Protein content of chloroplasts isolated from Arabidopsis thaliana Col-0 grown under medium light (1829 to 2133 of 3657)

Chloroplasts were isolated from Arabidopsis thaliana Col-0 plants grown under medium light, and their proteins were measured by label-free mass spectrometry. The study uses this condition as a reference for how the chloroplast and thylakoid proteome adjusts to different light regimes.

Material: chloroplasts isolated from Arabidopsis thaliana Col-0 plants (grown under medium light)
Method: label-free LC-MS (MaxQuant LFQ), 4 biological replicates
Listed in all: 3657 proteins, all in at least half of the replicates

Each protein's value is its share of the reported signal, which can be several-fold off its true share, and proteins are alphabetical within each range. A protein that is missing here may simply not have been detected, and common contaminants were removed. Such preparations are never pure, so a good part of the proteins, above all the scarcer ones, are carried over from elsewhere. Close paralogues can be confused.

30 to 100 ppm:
AP-1 complex subunit sigma-1 (AAP19-1/AAP19-2); ABC transporter B family member 19 (ABCB19); ABC transporter D family member 1 (ABCD1); ABC transporter F family member 5 (ABCF5); Acyl-CoA-binding domain-containing protein 4 (ACBP4); Acyl-CoA-binding domain-containing protein 6 (ACBP6); Acetyl-CoA carboxylase 1 (ACC1); ACT domain-containing protein ACR12 (ACR12); Glucose-1-phosphate adenylyltransferase large subunit 1, chloroplastic (ADG2); ADP-ribosylation factor GTPase-activating protein AGD5 (AGD5); ADP-ribosylation factor GTPase-activating protein AGD7 (AGD7); Probable ADP-ribosylation factor GTPase-activating protein AGD9 (AGD9); Alanine--glyoxylate aminotransferase 2 homolog 1, mitochondrial (AGT2); Bifunctional aspartokinase/homoserine dehydrogenase 1, chloroplastic (AKHSDH1); Bifunctional aspartokinase/homoserine dehydrogenase 2, chloroplastic (AKHSDH2); Alanine aminotransferase 1, mitochondrial (ALAAT1); NADP-dependent glyceraldehyde-3-phosphate dehydrogenase (ALDH11A3); THO complex subunit 4B (ALY2); AP-4 complex subunit mu (AP4M); Calcium-dependent mitochondrial ATP-magnesium/phosphate carrier protein 1 (APC1/APC3); 5'-adenylylsulfate reductase 2, chloroplastic (APR2); Trihelix transcription factor ASIL1 (ASIL1); Asparagine synthetase [glutamine-hydrolyzing] 2 (ASN2); NAD(P)-binding Rossmann-fold superfamily protein (AT1G01800); Pentatricopeptide repeat-containing protein At1g02150 (At1g02150); tetratricopeptide repeat 4 (AT1G04530.1); zinc finger (C3HC4-type RING finger) family protein (AT1G18660).
calponin-like domain protein (At1g20970); Probable protein phosphatase 2C 9 (At1g22280); SSUH2-like protein (At1g22630); ARM repeat superfamily protein (AT1G23180); Probable phosphoglucomutase, cytoplasmic 1 (At1g23190); Pentatricopeptide repeat-containing protein At1g26460, mitochondrial (At1g26460); GYF domain-containing protein (AT1G27430); Coatomer subunit epsilon-1 (At1g30630); AP-4 complex subunit epsilon (At1g31730); Nascent polypeptide-associated complex subunit alpha-like protein 5 (At1g33040); zinc finger/BTB domain protein (At1g33810); ATP-dependent protease La (LON) domain protein (AT1G35340); calcium-dependent lipid-binding family protein (AT1G48090); Putative DNA-binding protein At1g48610 (At1g48610); tubulin alpha-6 chain (AT1G50020); SNARE-like superfamily protein (AT1G51160); Transducin/WD40 repeat-like superfamily protein (AT1G52730); Probable aldo-keto reductase 4 (At1g60710); Putative transferase At1g60990, chloroplastic (At1g60990); Coatomer subunit alpha-1 (At1g62020); Ribosomal protein S5 family protein (AT1G64880); kinase-like protein (AT1G66940); SH3/FCH domain protein (At1g68680); At1g77122 (At1g77122); Pentatricopeptide repeat-containing protein At1g80270, mitochondrial (At1g80270); coiled-coil 90B-like protein (DUF1640) (AT2G16460); Elongation factor 1-delta 2 (At2g18110).
embryo defective 2444 (At2g18510); Zinc finger CCCH domain-containing protein 21 (At2g20280); violaxanthin de-epoxidase-like protein (AT2G21860); Uncharacterized protein At2g22400 (At2g22400); elongation factor Ts (DUF810) (At2g25800); SUPPRESSOR OF ZEAXANTHIN-LESS 1,lycopene beta-cylcase (AT2G32640); Nucleic acid-binding%2C OB-fold-like protein (At2g33845); Uncharacterized protein (AT2G34310); conserved in ciliated species and in the land plants 1 (AT2G34560); SWIB/MDM2 domain superfamily protein (AT2G35605); transcriptional activator (DUF662) (AT2G36410); NAD(P)-binding Rossmann-fold superfamily protein (AT2G37540); replicase polyprotein 1ab protein (At2g44870); Rubisco methyltransferase family protein (AT3G07670); LETM1-like protein (AT3G11560); embryo defective 2738 (AT3G12080); cytochrome P450, family 72, subfamily A, polypeptide 8 (At3g14620); embryo defective 1865 (At3g18390); Nuclear transport factor 2 (NTF2) family protein with RNA binding (RRM-RBD-RNP motifs) domain-containing protein (AT3G25150); SIT4 phosphatase-associated family protein (AT3G45190); pre-mRNA-splicing factor (At3g49601); Phenylalanine--tRNA ligase, chloroplastic/mitochondrial (At3g58140); cytochrome P450 family protein (AT3G60590); beta-carotene isomerase D27 (AT4G01995); plant/protein (AT4G03150); Coatomer subunit zeta-3 (At4g08520); Cytochrome b561 and DOMON domain-containing protein At4g12980 (At4g12980).
putative triglyceride lipase (AT4G13550); cytochrome P450, family 706, subfamily A, polypeptide 1 (AT4G22690); Putative pyridoxal phosphate-dependent enzyme%2C YBL036C type (AT4G26860); Probable protein phosphatase 2C 58 (At4g28400); LOW PSII ACCUMULATION-like protein (At4g28740); integral membrane metal-binding family protein (DUF2296) (AT4G31080); Probable sugar phosphate/phosphate translocator At4g32390 (At4g32390); Mitochondrial glycoprotein family protein (AT4G32605); farnesol dehydrogenase (AT4G33360); SWIB/MDM2 domain superfamily protein (AT4G34290); Probable ribosome-binding factor A, chloroplastic (At4g34730); Tetratricopeptide repeat (TPR)-like superfamily protein (AT4G37210); Protein LURP-one-related 15 (At5g01750); Uncharacterized protein At5g02240 (At5g02240); Outer membrane OMP85 family protein (AT5G05520.1); ER membrane protein complex subunit-like protein (AT5G10780); homolog of human UAP56 b (AT5G11200); Mitochondrial substrate carrier family protein (AT5G15640); chaperone (AT5G15802.1); AT5G19290.1; Transmembrane CLPTM1 family protein (At5g23575); tagatose-6-phosphate ketose/aldose isomerase%2C putative (Mog1/PsbP/DUF1795-like photosystem II reaction center PsbP family protein) (AT5G27390); Ubiquitin-like superfamily protein (AT5G42220); Glutathione S-transferase family protein (AT5G44000); Probable disease resistance protein At5g45510 (At5g45510); ubiquinol-cytochrome C chaperone family protein (AT5G51220); ABC transporter A family protein (At5g53650).
Zinc protease PQQL-like (At5g56730); nucleolar/coiled-body phosphoprotein (AT5G57120); E3 ubiquitin-protein ligase listerin (At5g58410); DNA polymerase V family (AT5G64420.1); armadillo repeat only 2 (AT5G66200.1); Chaperone protein dnaJ 15 (ATJ15); NADPH--cytochrome P450 reductase 2 (ATR2); Brefeldin A-inhibited guanine nucleotide-exchange protein 3 (BIG3); Serine/threonine-protein kinase BSK7 (BSK7); Calmodulin-binding transcription activator 5 (CAMTA5); Catalase-2 (CAT2); SNF1-related protein kinase regulatory subunit gamma-1-like (CBSCBS2); Probable carotenoid cleavage dioxygenase 4, chloroplastic (CCD4); Caffeoyl-CoA O-methyltransferase 1 (CCOAOMT1); T-complex protein 1 subunit theta (CCT8); Cytidine deaminase 1 (CDA1); CBL-interacting serine/threonine-protein kinase 26 (CIPK26); ATP-dependent Clp protease proteolytic subunit-related protein 2, chloroplastic (CLPR2); ATP-dependent Clp protease proteolytic subunit-related protein 4, chloroplastic (CLPR4); ATP-dependent Clp protease ATP-binding subunit CLPT2, chloroplastic (CLPT2); Chorismate mutase 2 (CM2); Conserved oligomeric Golgi complex subunit 6 (COG6); Coronatine-insensitive protein 1 (COI1); Calcium-dependent protein kinase 32 (CPK32); Protein CHLORORESPIRATORY REDUCTION 6, chloroplastic (CRR6); Citrate synthase 3, peroxisomal (CSY3); Carboxyl-terminal-processing peptidase 1, chloroplastic (CTPA1).
Amine oxidase [copper-containing] zeta, peroxisomal (CuAOzeta); Protein CURVATURE THYLAKOID 1D, chloroplastic (CURT1D); 3-ketoacyl-CoA synthase 6 (CUT1/KCS5); Cytochrome P450 71B11 (CYP71B11); Cytochrome P450 71B23 (CYP71B23); Cytochrome P450 71B7 (CYP71B7); Cytochrome P450 89A2 (CYP89A2); Diacylglycerol kinase 5 (DGK5); Glutathione S-transferase DHAR1, mitochondrial (DHAR1); Phragmoplastin DRP1C (DRP1C); 1-deoxy-D-xylulose-5-phosphate synthase, chloroplastic (DXS); Probable enoyl-CoA hydratase 1, peroxisomal (ECHIA); Protein EDS1 (EDS1); Elongation factor Ts, mitochondrial (EFTS); EH domain-containing protein 1 (EHD1); Glycosyltransferase-like KOBITO 1 (ELD1); Arginine--tRNA ligase, chloroplastic/mitochondrial (EMB1027); Embryogenesis-like protein (EML); Cytosolic enolase 3 (ENO3); Clathrin interactor EPSIN 1 (EPSIN1); Peptidyl-prolyl cis-trans isomerase FKBP20-2, chloroplastic (FKBP20-2); Peptidyl-prolyl cis-trans isomerase FKBP53 (FKBP53); Fasciclin-like arabinogalactan protein 1 (FLA1); Fasciclin-like arabinogalactan protein 13 (FLA13); Fructokinase-like 1, chloroplastic (FLN1); Protein FREE1 (FREE1); Superoxide dismutase [Fe] 3, chloroplastic (FSD3).
ATP-dependent zinc metalloprotease FTSH 12, chloroplastic (FTSH12); ATP-dependent zinc metalloprotease FTSH 4, mitochondrial (FTSH4); Glutamate dehydrogenase 2 (GDH2); GDP-L-fucose synthase 1 (GER1); Glycerol-3-phosphate dehydrogenase [NAD(+)] 2, chloroplastic (GLY1); GCN5-related N-acetyltransferase 5, chloroplastic (GNAT5); Glutathione S-transferase F2 (GSTF2/GSTF3); Glutathione S-transferase F8, chloroplastic (GSTF8); Glutathione S-transferase L3 (GSTL3); Protein HEAT INTOLERANT 4 (HIT4); Hydroxyproline O-arabinosyltransferase 1 (HPAT1); Homoserine kinase (HSK); Heat shock 70 kDa protein 15 (HSP70-15); Immune-associated nucleotide-binding protein 8 (IAN8); Aspartate--tRNA ligase 2, cytoplasmic (IBI1); Isocitrate dehydrogenase [NAD] regulatory subunit 1, mitochondrial (IDH1); 3-isopropylmalate dehydratase large subunit, chloroplastic (IIL1); Importin subunit alpha-1 (IMPA1); Protein IQ-DOMAIN 2 (IQD2); DExH-box ATP-dependent RNA helicase DExH15 chloroplastic (ISE2); Lon protease homolog 1, mitochondrial (LON1); 65-kDa microtubule-associated protein 1 (MAP65-1); Monodehydroascorbate reductase 1, peroxisomal (MDAR1); MLP-like protein 28 (MLP28); MLP-like protein 423 (MLP423); Mitogen-activated protein kinase 6 (MPK6); Pentatricopeptide repeat-containing protein MRL1, chloroplastic (MRL1).
Protein MANNAN SYNTHESIS-RELATED 2 (MSR2); nad5arabC; Protein NCA1 (NCA1); NAD(P)H-quinone oxidoreductase subunit 1, chloroplastic (ndhA); NAD(P)H-quinone oxidoreductase chain 4, chloroplastic (ndhD); NAD(P)H-quinone oxidoreductase subunit L, chloroplastic (ndhL); ubiquinone biosynthesis COQ9-like protein (neoAT1G19140.11); choice-of-anchor C domain protein%2C putative (Protein of unknown function%2C DUF642) (neoAT2G34510.11); PIGMENT DEFECTIVE 327 (neoAT4G30720.11); Niemann-Pick disease type C1-2 (neoAT4G38350.11); embryo defective 1241 (neoAT5G17710.31); neoAT5G47110.11; NDR1/HIN1-like protein 3 (NHL3); Protein NRT1/ PTR FAMILY 8.3 (NPF8.3); DNA-directed RNA polymerases II, IV and V subunit 11 (NRPB11); Guanine nucleotide-binding protein-like NSN1 (NSN1); Nudix hydrolase 20, chloroplastic (NUDT20); Nuclear pore complex protein NUP1 (NUP1); Cysteine synthase, mitochondrial (OASC); Outer envelope pore protein 16-3, chloroplastic/mitochondrial (OEP163); OVARIAN TUMOR DOMAIN-containing deubiquitinating enzyme 2 (OTU2); OVARIAN TUMOR DOMAIN-containing deubiquitinating enzyme 5 (OTU5); Delta-1-pyrroline-5-carboxylate synthase B (P5CSB); Proteasome subunit alpha type-6-A (PAA1); Copper-transporting ATPase PAA2, chloroplastic (PAA2); Mitochondrial import inner membrane translocase subunit PAM16 like 2 (PAM16L2); Protein S-acyltransferase 24 (PAT24).
Proteasome subunit beta type-6 (PBA1); Protein PIGMENT DEFECTIVE 338, chloroplastic (PDE338); Peptide deformylase 1B, chloroplastic/mitochondrial (PDF1B); Protein disulfide isomerase-like 1-6 (PDIL1-6); Protein disulfide-isomerase like 2-2 (PDIL2-2); [Pyruvate dehydrogenase (acetyl-transferring)] kinase, mitochondrial (PDK); Proline-rich receptor-like protein kinase PERK15 (PERK15); Peroxisomal membrane protein 11E (PEX11E); ATP-dependent 6-phosphofructokinase 1 (PFK1); 2,3-bisphosphoglycerate-independent phosphoglycerate mutase 1 (PGM1); Probable aquaporin PIP1-5 (PIP1-5); Patatin-like protein 2 (PLP2); Photosynthetic NDH subunit of subcomplex B 5, chloroplastic (PNSB5); Soluble inorganic pyrophosphatase 6, chloroplastic (PPA6); Phosphoenolpyruvate carboxylase 1 (PPC1); PsbP domain-containing protein 7, chloroplastic (PPD7); Presequence protease 1, chloroplastic/mitochondrial (PREP1); Profilin-2 (PRF2); Pyrroline-5-carboxylate reductase (PROC1); U4/U6 small nuclear ribonucleoprotein Prp31 homolog (PRP31); Phosphatidylserine decarboxylase proenzyme 3 (PSD3); Protein PLASTID TRANSCRIPTIONALLY ACTIVE 10 (PTAC10); Protochlorophyllide-dependent translocon component 52, chloroplastic (PTC52); Protein-tyrosine-phosphatase PTP1 (PTP1); Ras-related protein RABA4a (RABA4A); Ras-related protein RABD2a (RABD2A); Ras-related protein RABF1 (RABF1).
Ras-related protein RABG3a (RABG3A); DNA repair RAD52-like protein 1, mitochondrial (RAD52-1); Rubisco accumulation factor 1.1, chloroplastic (RAF1.1); DEAD-box ATP-dependent RNA helicase 5 (RH5); Large ribosomal subunit protein eL14z (RPL14A); Large ribosomal subunit protein uL15x (RPL27AC/RPL27AB); Large ribosomal subunit protein eL30x (RPL30C/RPL30B/RPL30A); Large ribosomal subunit protein uL30y (RPL7B); Disease resistance RPP13-like protein 4 (RPP13L4); Small ribosomal subunit protein eS21y (RPS21C); Small ribosomal subunit protein eS7y (RPS7B); Small ribosomal subunit protein eS7x (RPS7C); Exosome complex component RRP41 homolog (RRP41); Serine/arginine-rich splicing factor RS31 (RS31); Glycine-rich RNA-binding protein RZ1C (RZ1C); Sterol carrier protein 2 (SCP2); Exocyst complex component SEC15B (SEC15B); Protein transport protein SEC23 F (SEC23F); Protein transport protein SEC24 A (SEC24A); Preprotein translocase subunit SECE1 (SECE1); SH3 domain-containing protein 3 (SH3P3); Assimilatory sulfite reductase (ferredoxin), chloroplastic (SIR); Sucrose nonfermenting 4-like protein (SNF4); Sucrose-phosphate synthase 4 (SPS4); Serine/arginine-rich splicing factor SR45 (SR45); Protein SRC2 homolog (SRC2); Serine/threonine-protein kinase SRK2G (SRK2G/SRK2H).
Probable starch synthase 4, chloroplastic/amyloplastic (SS4); Rhodanese-like domain-containing protein 4A, chloroplastic (STR4A); Asparagine--tRNA ligase, cytoplasmic 1 (SYNC1); Protein TRIGALACTOSYLDIACYLGLYCEROL 2, chloroplastic (TGD2); Protein TIC 20-v, chloroplastic (TIC20-V); Mitochondrial import inner membrane translocase subunit TIM10 (TIM10); Mitochondrial import inner membrane translocase subunit TIM17-2 (TIM17-2); Transmembrane 9 superfamily member 11 (TMN11); Transmembrane 9 superfamily member 4 (TMN4); Transmembrane 9 superfamily member 7 (TMN7); Tetraspanin-18 (TOM2AH2); Two pore calcium channel protein 1 (TPC1); Protein TOPLESS (TPL/TPR1); Protein TPLATE (TPLATE); Thioredoxin H2 (TRX2); TSK-associating protein 1 (TSA1); Arogenate dehydrogenase 2, chloroplastic (TYRAAT2); S-adenosyl-L-methionine-dependent tRNA 4-demethylwyosine synthase (TYW1); U2 small nuclear ribonucleoprotein A' (U2A'); Ubiquitin-conjugating enzyme E2 variant 1C (UEV1C); Ubiquitin-conjugating enzyme E2 variant 1D (UEV1D); Flavonol-3-O-rhamnosyltransferase (UGT78D1); Regulator of nonsense transcripts 1 homolog (UPF1); Vesicle-associated membrane protein 711 (VAMP711/VAMP712); V-type proton ATPase subunit a2 (VHA-a2); Inositol hexakisphosphate and diphosphoinositol-pentakisphosphate kinase VIP1 (VIP1); Protein CTR9 homolog (VIP6).
Villin-4 (VLN4); Vacuolar protein sorting-associated protein 2 homolog 1 (VPS2.1); Vacuolar protein sorting-associated protein 51 homolog (VPS51); Vesicle transport v-SNARE 11 (VTI11); Protein WVD2-like 5 (WDL5); RNA-binding protein Y14 (Y14); Endoribonuclease YBEY, chloroplastic (YBEY); Protein Ycf2 (ycf2-A).